== Blood plasma proteins of over-conditioned Holstein dairy cows one week after calving versus the dry period ==

Multiparous Holstein cows were fed a more energy-dense diet in late lactation so that they entered the dry period with a high body condition score, a model of over-conditioned (fat) cows. After dry-off they received the same diets as normally conditioned herd mates. Plasma was taken 49 days before calving, in the dry period, and again 7 days after calving, in early lactation. Protein levels were measured by tandem mass tag labelling against a pooled reference.

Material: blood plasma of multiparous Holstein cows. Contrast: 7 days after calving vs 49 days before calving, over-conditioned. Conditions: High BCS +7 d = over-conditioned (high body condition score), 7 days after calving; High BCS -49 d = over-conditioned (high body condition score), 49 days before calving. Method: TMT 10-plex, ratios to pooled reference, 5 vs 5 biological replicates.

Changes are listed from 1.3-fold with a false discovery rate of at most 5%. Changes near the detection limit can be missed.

Of 156 proteins tested, none was higher and 1 lower in “High BCS +7 d” than in “High BCS -49 d”.

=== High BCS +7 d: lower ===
gene	protein_id	protein	fold	replicates_agreeing
APOB	E1BNR0	Apolipoprotein B	1.4x	5/5

Apolipoprotein B is lower in early lactation than in the dry period. It is the structural protein of very-low-density and low-density lipoproteins, and the liver's export of triglyceride as these particles is known to drop around calving, when fat mobilisation is high and fat builds up in the liver.